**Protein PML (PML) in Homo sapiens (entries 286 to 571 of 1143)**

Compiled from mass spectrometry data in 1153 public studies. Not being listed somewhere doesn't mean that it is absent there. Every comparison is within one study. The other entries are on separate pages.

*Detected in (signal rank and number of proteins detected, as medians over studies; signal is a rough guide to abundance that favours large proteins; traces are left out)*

• HEL cells; #1300 of 5500 (1 study)
• MD55A3 cells; #1500 of 7700 (1 study)
• ECRF24 cells; #1000 of 3300 (1 study)
• PSN1 cells; #1700 of 8900 (1 study)
• RS4;11 cells; #1400 of 5800 (1 study)
• astrocytes; #1100 of 4000 (3 studies, 230 to 1200)
• cardiac fibroblasts; #1000 of 3200 (2 studies, 590 to 1400)
• hematopoietic stem cells; #1100 of 3500 (1 study)
• Caki-2 cells; #1000 of 3300 (1 study)
• imBMEP-A cells; #1100 of 3500 (1 study)
• H226 cells; #1000 of 3100 (1 study)
• Jurkat cells; #1400 of 6300 (16 studies, middle half 1300 to 2300)
• adrenal gland; #1400 of 6300 (3 studies, 1100 to 2300)
• liver metastasis; #1500 of 7000 (1 study)
• iris; #960 of 2800 (1 study)
• subcutaneous adipose tissue; #1000 of 3100 (4 studies, 570 to 1400)
• urothelial tumoroids; #1100 of 3800 (1 study)
• SK-MEL-147 cells; #1700 of 8000 (1 study)
• SKM-1 cells; #1400 of 6000 (1 study)
• placenta barrier model; #1600 of 7000 (1 study)
• giant cell tumor of bone cells; #1600 of 7000 (1 study)
• PL45 cells; #930 of 2500 (1 study)
• cultured adipocytes; #1400 of 6000 (1 study)
• hTERT RPE-1 cells; #1600 of 7100 (3 studies, 1100 to 2500)
• gastric tumor tissue immune cells; #760 of 1600 (1 study)
• Capan-2 cells; #930 of 2400 (3 studies, 520 to 1000)
• soleus muscle; #1400 of 5800 (1 study)
• iPSC-derived astrocytes (Homo sapiens with JC polyomavirus); #1600 of 7600 (1 study)
• MFM223 and MDA-MB-231 cells; #1600 of 6900 (1 study)
• JHOC-5 cells; #1600 of 6900 (2 studies, 1400 to 1800)
• right atrium; #1400 of 5200 (2 studies, 1100 to 1700)
• medulloblastoma; #1700 of 7700 (2 studies, 980 to 2400)
• DAOY cells; #1500 of 5900 (2 studies, 1300 to 1600)
• RPE1 cells; #1300 of 4600 (3 studies, 820 to 2700)
• gastric tumor stroma; #760 of 1500 (1 study)
• urinary bladder; #1100 of 3100 (2 studies, 1000 to 1100)
• colon; #1300 of 4400 (7 studies, 740 to 1700)
• CD8+ T cell clones; #1000 of 2800 (1 study)
• 1321N1 cells; #2000 of 11000 (1 study)
• ML-2 cells; #1500 of 5800 (1 study)
• aortic smooth muscle cells; #1400 of 5300 (1 study)
• CaOV3 cells; #1400 of 5000 (1 study)
• adipose-derived stem cells; #1100 of 3100 (1 study)
• MDA-MB-231 cells; #1300 of 4500 (35 studies, middle half 1100 to 1700)
• Calu-3 cells (Homo sapiens with Severe acute respiratory syndrome coronavirus 2); #1700 of 7400 (4 studies, 1000 to 2000)
• iPSC-derived neural cells; #1800 of 8300 (1 study)
• HCC38 cells; #610 of 960 (1 study)
• CFPAC-1 cells; #920 of 2200 (2 studies, 630 to 1200)
• AML cells; #1500 of 5800 (4 studies, 350 to 2600)
• Mono-Mac-6 cells; #1500 of 6000 (1 study)
• colorectal tumor; #1300 of 4000 (5 studies, 440 to 2500)
• U251 cells; #1500 of 5400 (3 studies, 1000 to 1800)
• U1 cells (Homo sapiens with Human immunodeficiency virus 1); #1600 of 6400 (1 study)
• meningioma; #920 of 2100 (1 study)
• breast lobules; #600 of 900 (1 study)
• WM239A cells; #1700 of 7200 (1 study)
• intrahepatic cholangiocarcinoma cell lines; #1000 of 2700 (1 study)
• CD8+ T cells; #1000 of 2600 (3 studies, 780 to 1000)
• HCCLM3 cells; #1500 of 5800 (1 study)
• fibroblasts; #1500 of 5700 (6 studies, 640 to 2800)
• visceral adipose tissue; #960 of 2300 (3 studies, 730 to 1000)
• THP-1 cells; #1400 of 4600 (18 studies, middle half 1100 to 1700)
• MOLM-13 cells; #1400 of 4800 (4 studies, 980 to 2300)
• RC-K8 cells; #1800 of 7800 (1 study)
• colon mucosa; #1200 of 3700 (4 studies, 1200 to 1600)
• NCH82 cells; #1000 of 2600 (1 study)
• SK-N-SH cells (Homo sapiens with Japanese encephalitis virus); #1100 of 3200 (1 study)
• intermediate monocytes; #1300 of 4100 (1 study)
• 451Lu cells; #1300 of 4000 (1 study)
• MCF10A cells; #1600 of 6000 (8 studies, middle half 1300 to 2000)
• HL-60 cells; #1300 of 3800 (5 studies, 950 to 1700)
• T cells; #1300 of 3900 (6 studies, 860 to 1500)
• LX-2 cells; #1800 of 7300 (2 studies, 1400 to 2100)
• lymph node; #930 of 2000 (1 study)
• H1944 cells; #1100 of 2700 (1 study)
• TT cells; #1900 of 8100 (1 study)
• distal colon; #820 of 1600 (1 study)
• U937 cells; #1500 of 5400 (6 studies, 920 to 2500)
• epidermis of skin equivalent; #1300 of 3700 (1 study)
• iPSC-derived cardioids; #1400 of 4600 (1 study)
• MCF7-TR cells; #1200 of 3100 (1 study)
• jejunal mucosa; #1700 of 6400 (1 study)
• gastric cancer cell lines; #1800 of 7500 (1 study)
• SK-N-SH cells (Homo sapiens with West Nile virus); #1200 of 3200 (1 study)
• U-87 MG cells; #1800 of 7400 (3 studies, 1000 to 2100)
• N/TERT keratinocytes; #1500 of 4700 (1 study)
• HMy2.C1R cells; #1900 of 7700 (1 study)
• HGEK-16 gingival keratinocytes; #1200 of 3100 (1 study)
• A431/CCKBR cells; #1300 of 3500 (1 study)
• C1R cells; #1000 of 2200 (1 study)
• LS180 cells; #2300 of 11000 (1 study)
• dental pulp stem cells; #1400 of 4400 (1 study)
• MAST109 cells; #2000 of 8700 (1 study)
• HGEK-16 gingival keratinocytes (Homo sapiens with Aggregatibacter aphrophilus with Aggregatibacter actinomycetemcomitans); #1300 of 3300 (1 study)
• UPMD2 cells; #1200 of 3200 (1 study)
• lung airway cells; #850 of 1500 (1 study)
• SNU-423 cells; #1800 of 6600 (1 study)
• Mast97 cells; #2100 of 8700 (1 study)
• RT-112 cells; #1100 of 2600 (1 study)
• T24 cells; #1500 of 4400 (4 studies, 1400 to 2500)
• dermal microvascular endothelial cells; #1800 of 6700 (2 studies, 840 to 2800)
• THP-1 macrophages; #1600 of 5200 (6 studies, 1100 to 2400)
• keratinocytes; #1400 of 4100 (6 studies, 890 to 2300)
• proximal colon; #880 of 1600 (1 study)
• Kasumi-1 cells; #1500 of 4500 (3 studies, 930 to 2400)
• esophagus; #1300 of 3400 (5 studies, 720 to 1300)
• SIG-M5 cells; #1700 of 5800 (1 study)
• cytotrophoblast progenitor cells; #1200 of 2900 (1 study)
• trophectoderm stem cells; #1200 of 3000 (1 study)
• skin organoid epidermis; #1900 of 7100 (1 study)
• HFFF-TERT fibroblasts; #1900 of 6900 (2 studies, 1100 to 2700)
• bladder cancer cell lines; #1600 of 4900 (1 study)
• HT-1080 cells; #1600 of 5000 (5 studies, 880 to 2100)
• intestine; #1200 of 2600 (1 study)
• HGEK-16 gingival keratinocytes (Homo sapiens with Aggregatibacter aphrophilus); #1300 of 3300 (1 study)
• SK-N-SH cells; #1300 of 3300 (1 study)
• KARPAS-45 cells; #1300 of 3400 (1 study)
• SW1710 cells; #1200 of 2500 (1 study)
• myoblasts; #1300 of 3400 (1 study)
• heart left ventricle; #1900 of 6800 (2 studies, 1400 to 2400)
• bone marrow mesenchymal progenitor cells; #1400 of 3500 (1 study)
• breast cell lines; #1100 of 2300 (1 study)
• kidney; #1400 of 3900 (5 studies, 470 to 1900)
• olfactory neuroepithelial cells; #1300 of 2900 (1 study)
• HBEC3-KT cells; #1600 of 4600 (1 study)
• iPSC-derived cardiomyocyte differentiation culture; #1500 of 4400 (1 study)
• SeAx cells; #1400 of 3500 (1 study)
• GSC456 glioblastoma stem cells; #2000 of 7000 (1 study)
• pancreas; #1400 of 3600 (6 studies, 1300 to 2200)
• OECM-1 cells; #1900 of 6700 (1 study)
• OCI-AML3 cells; #1700 of 5200 (2 studies, 1500 to 2000)
• Caco-2 cells; #2000 of 6800 (3 studies, 1800 to 2500)
• OPM-2 cells; #2100 of 8100 (1 study)
• urothelial tumor cells; #1500 of 3700 (1 study)
• MM6 cells; #1800 of 5900 (1 study)
• A375 cells; #1800 of 5900 (14 studies, middle half 1600 to 2200)
• MDA-MB-468 cells; #2000 of 6700 (3 studies, 1800 to 2000)
• fibroblasts (Homo sapiens with human cytomegalovirus); #1900 of 6600 (1 study)
• A2780 cells; #2100 of 7300 (3 studies, 2000 to 4800)
• PL-21 cells; #1800 of 5700 (1 study)
• jejunal enteroids; #2000 of 6700 (1 study)
• HepaRG cells; #1100 of 2200 (1 study)
• HFFF-TERT fibroblasts (Homo sapiens with Vaccinia virus); #2000 of 6900 (2 studies, 1200 to 2800)
• pancreatic islets; #1700 of 4700 (3 studies, 1200 to 1800)
• Hs 766T cells; #1200 of 2400 (2 studies, 1000 to 1400)
• myoblasts (Homo sapiens with Zika virus); #1400 of 3300 (1 study)
• K562 cells; #1900 of 5900 (21 studies, middle half 1600 to 2500)
• LM2 cells; #2100 of 7400 (1 study)
• left atrium; #1800 of 5300 (1 study)
• HGEK-16 gingival keratinocytes (Homo sapiens with Aggregatibacter actinomycetemcomitans); #1400 of 3300 (1 study)
• PC-3 cells; #2000 of 6600 (8 studies, middle half 1800 to 2800)
• LN-18 cells; #1200 of 2300 (1 study)
• mature monocyte-derived dendritic cells; #1500 of 3800 (1 study)
• IMR-90 cells; #2100 of 7500 (1 study)
• thyroid; #1100 of 1900 (2 studies, 960 to 1200)
• SEM cells; #2300 of 8100 (1 study)
• terminal ileum; #980 of 1500 (1 study)
• KURAMOCHI cells; #1800 of 5100 (1 study)
• HPB-ALL cells; #1400 of 3200 (1 study)
• SNU-387 cells; #2000 of 6300 (2 studies, 1400 to 2600)
• HaCaT cells (Homo sapiens with Human alphaherpesvirus 1); #1900 of 5800 (1 study)
• THP-1 macrophages (Homo sapiens with Vaccinia virus); #2200 of 7200 (1 study)
• HPAF-II cells; #1300 of 2700 (3 studies, 1100 to 1300)
• 3D bone model; #1500 of 3300 (1 study)
• HFF-1 cells; #1800 of 4700 (4 studies, 1300 to 2300)
• QH cells; #1500 of 3500 (1 study)
• placenta; #1300 of 2500 (1 study)
• carotid atherosclerotic plaque; #1700 of 4400 (1 study)
• OCI-AML2 cells; #2000 of 6100 (1 study)
• sonicate fluid; #1400 of 2700 (1 study)
• enteroids; #2100 of 6300 (1 study)
• exocrine pancreas; #2000 of 5800 (2 studies, 1800 to 2100)
• SGBS preadipocytes; #1300 of 2600 (1 study)
• MEL202 R625G-DEG cells; #2300 of 7900 (1 study)
• paraganglioma; #1500 of 3500 (1 study)
• monocyte-derived mature dendritic cells; #1600 of 3900 (1 study)
• monocytes; #1500 of 3400 (2 studies, 1500 to 1600)
• jejunal enterocytes; #2100 of 6200 (1 study)
• KCNR cells; #2500 of 8700 (1 study)
• cultured breast cell line; #2200 of 6900 (1 study)
• Flp-In T-REx 293 cells; #2400 of 8300 (1 study)
• MM.1S cells; #1900 of 5400 (7 studies, 1400 to 3000)
• iPSC-derived macrophages; #2300 of 7200 (2 studies)
• medulloblastoma tumor; #2400 of 8300 (1 study)
• Hep3B2.1-7 cells; #2200 of 6600 (1 study)
• Ewing sarcoma cells; #2300 of 7300 (1 study)
• BT12 cells; #1300 of 2400 (1 study)
• osteosarcoma cells; #2200 of 7100 (1 study)
• circulating osteoprogenitor cells; #1400 of 2900 (1 study)
• NB1 cells; #2400 of 8300 (2 studies, 1300 to 3600)
• alveolar type 2 epithelial cells; #1400 of 2600 (1 study)
• glioma stem cells; #2300 of 7000 (1 study)
• HT-29 cells; #2400 of 8000 (4 studies, 1200 to 3700)
• LPS141 cells; #2200 of 6600 (1 study)
• skeletal muscle fibers; #1300 of 2300 (2 studies, 1000 to 1600)
• SK-HEP-1 cells; #1600 of 3600 (1 study)
• BEAS-2B cells; #2000 of 5200 (2 studies, 1700 to 2200)
• colon organoids; #1900 of 4800 (2 studies, 1400 to 2400)
• LP-1 cells; #2500 of 8100 (1 study)
• VCaP cells; #2200 of 6300 (2 studies, 1600 to 2700)
• CHP-212 cells; #1200 of 1900 (1 study)
• Huh7 cells (Homo sapiens with Severe acute respiratory syndrome coronavirus 2); #2100 of 5900 (2 studies, 720 to 3500)
• embryonic stem cells; #2300 of 7200 (5 studies, 2200 to 4100)
• microglia; #2300 of 7200 (1 study)
• brown adipocytes; #1500 of 3100 (1 study)
• EOL-1 cells; #2100 of 5900 (1 study)
• NCI-H1975 cells; #2100 of 5500 (2 studies, 1700 to 2400)
• myocardium; #1500 of 2800 (1 study)
• trigeminal ganglion; #1300 of 2300 (1 study)
• foreskin fibroblasts; #1500 of 3000 (3 studies, 730 to 1600)
• NBL-S cells; #1700 of 3900 (1 study)
• granulosa cells; #1900 of 4600 (3 studies, 1600 to 2300)
• mitral valve; #1500 of 3000 (1 study)
• MCF7 and T47D cells; #2400 of 7400 (1 study)
• left ventricle myocardium; #1500 of 2800 (1 study)
• A549-ACE2 cells (Homo sapiens with Severe acute respiratory syndrome coronavirus 2); #2200 of 6000 (2 studies, 810 to 3600)
• AMO-1 cells; #1800 of 3900 (2 studies, 1600 to 2000)
• induced neurons; #2500 of 7600 (3 studies, 1800 to 2500)
• NLF cells; #1700 of 3600 (1 study)
• T47D cells; #2200 of 5700 (4 studies, 1400 to 3900)
• A549-ACE2 cells; #2200 of 6000 (2 studies, 710 to 3800)
• HCT-15 cells; #2200 of 5900 (2 studies, 840 to 3600)
• H1975 cells; #1600 of 3000 (1 study)
• HPAC cells; #1400 of 2400 (1 study)
• liver; #2000 of 4800 (16 studies, middle half 1600 to 2600)
• H1792 cells; #1600 of 2900 (1 study)
• ovarian clear cell carcinoma cells; #2300 of 6100 (1 study)
• gingival fibroblasts (Homo sapiens with Human alphaherpesvirus 1); #2100 of 5200 (1 study)
• SK-MEL-2 cells; #2400 of 6600 (1 study)
• A549 cells (Homo sapiens with Severe acute respiratory syndrome coronavirus 2); #2300 of 6000 (2 studies, 2000 to 2600)
• appendix; #1300 of 2000 (1 study)
• blood; #1700 of 3400 (1 study)
• NCI-H292 cells; #2300 of 6000 (1 study)
• induced pluripotent stem cells; #2600 of 7700 (14 studies, middle half 2100 to 3400)
• D283 Med cells; #2900 of 9600 (1 study)
• OCI-AML5 cells; #2300 of 5900 (1 study)
• WaGa cells (Homo sapiens with Merkel cell polyomavirus); #1900 of 4200 (1 study)
• monocyte-derived dendritic cells; #1400 of 2100 (1 study)
• mesangial cells; #2500 of 6800 (1 study)
• colon cancer cells; #2400 of 6100 (1 study)
• Panc-1 cells; #2500 of 6600 (5 studies, 1500 to 3400)
• infrarenal aorta; #1500 of 2300 (1 study)
• NCI-H838 cells; #1700 of 3100 (1 study)
• HAP1 cells; #2600 of 7100 (10 studies, middle half 2600 to 2900)
• neurons; #2300 of 5800 (1 study)
• Ewing sarcoma xenograft tumors (Homo sapiens with Mus musculus); #2300 of 5600 (1 study)
• HPDE cells; #1600 of 2500 (1 study)
• iPSC-derived midbrain progenitor cells; #2500 of 6700 (1 study)
• HMEC-1 cells; #1800 of 3300 (1 study)
• PeTa cells; #1900 of 3700 (1 study)
• RD cells; #2700 of 7700 (2 studies, 2200 to 3300)
• iPSC-derived neuronal cells; #2700 of 7600 (1 study)
• urine; #1500 of 2300 (1 study)
• right atrial appendage; #2000 of 3900 (1 study)
• HFF-1 cells (Homo sapiens with Monkeypox virus); #1700 of 3000 (1 study)
• H460 cells; #2200 of 4800 (2 studies, 1700 to 2600)
• BLM cells; #2700 of 7700 (1 study)
• esophageal epithelium; #1600 of 2500 (1 study)
• 786-O cells; #1500 of 2200 (1 study)
• induced hepatocytes; #2400 of 5900 (1 study)
• MIA PaCa-2 cells; #2500 of 6100 (9 studies, middle half 2200 to 3500)
• 293T cells (Homo sapiens with Severe acute respiratory syndrome coronavirus 2); #2800 of 7600 (1 study)
• 293T cells; #2800 of 7600 (1 study)
• SQ20B cells; #1800 of 3200 (1 study)
• SK-BR-3 cells; #2400 of 5700 (2 studies, 2300 to 2500)
• RKO cells; #2700 of 7100 (4 studies, 2200 to 3000)
• SCC61 cells; #1800 of 3300 (1 study)
• prostate cancer organoids; #2700 of 7100 (1 study)
• MCF-7 cells; #2600 of 6700 (16 studies, middle half 1900 to 3300)
• diffuse intrinsic pontine glioma cells; #1800 of 3300 (1 study)
• AC16 cells; #2600 of 6500 (2 studies, 1700 to 3500)
• U2OS cells; #2600 of 6700 (12 studies, middle half 2000 to 3000)
• SW480 and SW620 cells; #2000 of 3700 (1 study)
• NCI-H1568 cells; #2700 of 7200 (1 study)
• glioblastoma stem cells; #1600 of 2500 (1 study)
• HFFF-TERT fibroblasts (Homo sapiens with human cytomegalovirus); #2500 of 5800 (1 study)
• double-positive cells; #2500 of 5800 (1 study)
• LN-229 cells; #1700 of 2900 (1 study)
• Purkinje cells; #1900 of 3400 (1 study)
• skeletal muscle; #1600 of 2400 (3 studies, 1200 to 3200)
• neural progenitor cells; #2800 of 7300 (3 studies, 2800 to 3700)
• epithelial cells; #1800 of 2900 (1 study)
• prostate tumor orthograft (Homo sapiens with Mus musculus); #1800 of 3100 (1 study)
• glioblastoma tumor; #1800 of 3100 (1 study)
• RH36 cells; #2200 of 4300 (1 study)
• WPMY-1 cells; #1800 of 3100 (1 study)